EDC3, Enhancer of mRNA-decapping protein 3 in Saccharomyces cerevisiae

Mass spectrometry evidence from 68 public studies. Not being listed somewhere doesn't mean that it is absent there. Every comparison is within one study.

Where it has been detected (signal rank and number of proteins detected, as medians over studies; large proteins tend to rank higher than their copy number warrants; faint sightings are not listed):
- cultured cells | #1600 of 3500 (59 studies, middle half 1200 to 1800)
- meiotic cells | #1400 of 2600 (1 study)

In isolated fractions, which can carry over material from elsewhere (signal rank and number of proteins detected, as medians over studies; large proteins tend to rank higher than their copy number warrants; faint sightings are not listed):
- cultured cells, 1,000 g pellet | #860 of 3900 (1 study)
- cultured cells, 3,000 g pellet | #1000 of 3900 (1 study)
- cultured cells, 6,000 g pellet | #1100 of 4000 (1 study)
- cultured cells, chromatin | #1200 of 4300 (2 studies, 950 to 1400)
- cultured cells, 12,000 g pellet | #1100 of 3600 (1 study)

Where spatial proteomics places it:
- cytosol | yeast cells
- nucleus (UniProt gives cytoplasm and p-body) | yeast cells

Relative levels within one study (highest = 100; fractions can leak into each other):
- fractions of cultured cells: carbonate-washed membranes 100, crude membranes 74, whole 73, ER membranes, Rtn1 immunoisolation 34
- fractions of cultured cells: 1,000 g pellet 100, 3,000 g pellet 87, 6,000 g pellet 67, 12,000 g pellet 46, down to cytosol 3

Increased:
- nitrogen limitation (C/N 30) vs carbon limitation [Saccharomyces cerevisiae chemostat cultures at dilution rate 0.2 per hour]: 1.6× (n=2)
- nitrogen limitation (C/N 50) vs carbon limitation [Saccharomyces cerevisiae chemostat cultures at dilution rate 0.2 per hour]: 2.2× (n=2)
- nitrogen limitation (C/N 115) vs carbon limitation [Saccharomyces cerevisiae chemostat cultures at dilution rate 0.2 per hour]: 3.1× (n=2)
- Sam37 S194E,S199E,T201E phosphomimetic mutant vs wild type, both at 37 °C [mitochondria isolated from Saccharomyces cerevisiae YPH499 cells]: 2.1× (n=4)
- 37 °C vs 23 °C in wild type [mitochondria isolated from Saccharomyces cerevisiae YPH499 cells]: 1.6× (n=4)

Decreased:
- 46 °C for 10 min vs 25 °C [soluble fraction of Saccharomyces cerevisiae cultures]: quantified only in 25 °C (n=3)
- 46 °C for 30 min vs 25 °C [soluble fraction of Saccharomyces cerevisiae cultures]: quantified only in 25 °C (n=3)
- heat stress (39 C) vs unstressed, supernatant fraction [high-speed sedimentation fractions of cross-linked lysate of Saccharomyces cerevisiae cells expressing Myc-tagged Tpk3]: 1.6× (n=3)
- desiccated and rehydrated soluble fraction vs total lysate [clarified lysate of Saccharomyces cerevisiae BY4742 cells from log-phase culture]: 1.6× (n=3)

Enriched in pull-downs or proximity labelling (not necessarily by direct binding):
- Dhh1-TAP pull-down vs total extract [TAP-tag purifications from Saccharomyces cerevisiae cells vs total protein extract of Saccharomyces cerevisiae cells]: quantified only in Dhh1 pull-down (n=3)
- Lsm1-TAP pull-down vs total extract [TAP-tag purifications from Saccharomyces cerevisiae cells vs total protein extract of Saccharomyces cerevisiae cells]: quantified only in Lsm1 pull-down (n=3)
- Lsm7-TAP pull-down vs total extract [TAP-tag purifications from Saccharomyces cerevisiae cells vs total protein extract of Saccharomyces cerevisiae cells]: quantified only in Lsm7 pull-down (n=3)
- Pat1-TAP pull-down vs total extract [TAP-tag purifications from Saccharomyces cerevisiae cells vs total protein extract of Saccharomyces cerevisiae cells]: quantified only in Pat1 pull-down (n=3)
- Taf2-Flag pull-down vs untagged strain [anti-FLAG pull-downs from Saccharomyces cerevisiae cells]: 4.7× (n=3)

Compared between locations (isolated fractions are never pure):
- Elo3-isolated ER membranes vs whole cell lysate [Saccharomyces cerevisiae cells expressing Elo3 bait grown in SCD complete medium]: 1.4× lower (n=3)
- Rtn1-isolated ER membranes vs whole cell lysate [Saccharomyces cerevisiae cells expressing Rtn1 bait grown in SCD complete medium]: 1.3× lower (n=3)

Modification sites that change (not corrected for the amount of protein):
- S257 phosphorylation (P39998): 8 days of starvation vs exponential growth, both untreated [Saccharomyces cerevisiae cells grown in SD medium]: 2.6× lower (n=3)
- S257 phosphorylation (P39998): heat shock vs exponential growth, both untreated [Saccharomyces cerevisiae cells grown in SD medium]: 4× lower (n=3)
- S257 phosphorylation (P39998): starvation vs exponential growth [Saccharomyces cerevisiae BY4741 cells]: 3.1× higher (n=2)
- S261 phosphorylation (P39998): starvation vs exponential growth [Saccharomyces cerevisiae BY4741 cells]: 2.6× higher (n=2)
- S97 phosphorylation (P39998): 8 days of starvation vs exponential growth, both untreated [Saccharomyces cerevisiae cells grown in SD medium]: quantified only in day 8 untreated (n=3)